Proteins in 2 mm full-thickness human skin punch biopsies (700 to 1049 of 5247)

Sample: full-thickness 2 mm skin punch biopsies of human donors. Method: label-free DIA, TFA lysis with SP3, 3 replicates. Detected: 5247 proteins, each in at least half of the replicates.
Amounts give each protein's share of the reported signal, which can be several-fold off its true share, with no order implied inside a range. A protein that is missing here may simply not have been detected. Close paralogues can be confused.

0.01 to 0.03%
* AARS1
* ABLIM1
* ACADVL
* ACAT1
* ACO2
* ACP1
* ACSF2
* ACTR1A
* ADSS2
* AEBP1
* AKAP13
* AKR1A1
* ALDH18A1
* ALDH1A1
* ALDH9A1
* ALDOC
* ALYREF
* ANXA11
* ANXA9
* AP1M2
* AP3D1
* APEX1
* APOA4
* APOE
* ARL6IP5
* ARL8A
* ARPC1A
* ARPC1B
* ATG7
* ATP5F1C
* ATP5MF
* ATP5MK
* ATP5PB
* ATP5PD
* ATP6V1H
* BAX
* BBOX1
* BCKDHA
* C1QC
* C4B
* C9
* CA2
* CAB39
* CALD1
* CAPNS1
* CAPNS2
* CAPRIN1
* CAPZA2
* CASP1
* CAST
* CAVIN3
* CBX3
* CCT6A
* CCT7
* CCT8
* CD109
* CD47
* CD59
* CDC42BPB
* CDH5
* CFB
* CFI
* CIRBP
* CISD1
* CLEC2A
* CLIC3
* CNN3
* COPS8
* COX5A
* COX7A2
* CPNE3
* CRABP2
* CRYZ
* CSNK1A1
* CST6
* CSTA
* CTNND1
* CUL2
* CUL3
* CYB5A
* CYBRD1
* DBNL
* DCAKD
* DCTN3
* DDX1
* DDX54
* DECR1
* DHX15
* DIAPH1
* DLD
* DNAJC3
* EARS2
* ECH1
* EFEMP1
* EHBP1L1
* EIF3A
* EIF4A2
* EIF6
* EML2
* EPHX1
* EPS8
* EPS8L2
* ERGIC1
* ERP29
* ETFB
* F2
* FABP4
* FAM3C
* FDXR
* FKBP3
* FKBP4
* FLNC
* FN3KRP
* GABPA
* GAK
* GANAB
* GARS1
* GBA1
* GLOD4
* GOLGA4
* GOT1
* GPS1
* GPX3
* GRHPR
* GSDMA
* GSS
* GSTM3
* GSTO1
* GTF2I
* H1-0
* HADH
* HEBP1
* HEBP2
* HLA-DPB1
* HLA-DQB2
* HLA-DRA
* HLA-DRB1
* HMGB1
* HNRNPA0
* HNRNPH3
* HNRNPL
* HOPX
* HSD17B10
* HSD17B8
* HSPA2
* IDH2
* IGHV3-15
* IGHV3-64D
* IGLC7
* IGLV2-11
* IGLV3-10
* ILF2
* ILF3
* IMMT
* ITIH4
* KCTD12
* KHSRP
* KIAA1217
* KIF5B
* KRT16
* LAMB3
* LAMP2
* LANCL1
* LARS1
* LGALS3BP
* LNPEP
* LRBA
* LRPPRC
* LTA4H
* LZIC
* MAPK1
* MAPK3
* MBD2
* MCM4
* MCM6
* MGST3
* MPZ
* MTOR
* MVP
* MYO1C
* MYO5A
* NAP1L1
* NAP1L4
* NCKAP1
* NDUFA9
* NDUFS1
* NDUFS8
* NDUFV1
* NECTIN1
* NIBAN2
* NME2
* NPTN
* NUP155
* NUP50
* OGDH
* OTUB1
* PABPC1
* PDCD10
* PDCD6IP
* PDHA1
* PDIA6
* PDLIM1
* PDLIM2
* PEF1
* PFKP
* PGLS
* PGRMC1
* PHB1
* PIP4K2A
* PITPNA
* POLD1
* POR
* PPCS
* PPFIA1
* PPP1CB
* PPP2R5D
* PPP3CA
* PRKAG1
* PRKAR1A
* PRKDC
* PRPF19
* PRPF4
* PRPF40A
* PRXL2A
* PSMA1
* PSMA2
* PSMA3
* PSMA4
* PSMA5
* PSMA6
* PSMB1
* PSMB2
* PSMB4
* PSMC3
* PSMD1
* PSME1
* PTGR2
* PTMA
* QARS1
* RAB23
* RAB25
* RALA
* RANBP2
* RARS1
* RCC2
* RDH14
* REEP5
* RPL36
* RPL36A
* RPL38
* RPL9
* RPLP2
* RPN1
* RPN2
* RPRD1B
* RPS13
* RPS19
* RPS25
* RTCB
* RTN3
* S100A8
* SAE1
* SAMHD1
* SDHA
* SELENBP1
* SEPTIN2
* SEPTIN8
* SERPINB1
* SERPINB2
* SERPIND1
* SF3A3
* SF3B2
* SHMT2
* SIPA1
* SLC25A4
* SLC25A6
* SMC1A
* SMNDC1
* SNRPD2
* SNRPD3
* SNRPGP15/SNRPG
* SNX12
* SNX15
* SNX5
* SRI
* SRP14
* SRP9
* SRSF4
* SRSF7
* SSB
* SSBP1
* SSR1
* STIP1
* STK24
* STOM
* STXBP5
* SUB1
* SUCLG2
* SUPT16H
* TACC2
* TAF15
* TAX1BP3
* TBC1D5
* TCEA3
* TCP1
* TES
* TFG
* TGFB1I1
* TJP1
* TMED10
* TMPO
* TMT1A
* TNS3
* TPM2
* TRMT6
* TST
* UBE2L3
* UBE2V2
* UFM1
* USP14
* USP9X
* UTP15
* UTRN
* VAPB
* VCAN
* VPS13C
* VPS35
* WDR44
* XPO7
* XRN2
* YBX1
* ZFR

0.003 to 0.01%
* AKR1C2
* ARF6
* ATP5ME
* BSG
* CKAP4
* CORO1A
* DARS1
* EIF3F
* FBL
* FBLN2
* IGHV3-74
* IL1RN
* KLK7
* MAPRE1
* PPP2CB
* PSMB6
* SCP2
* SH3GL1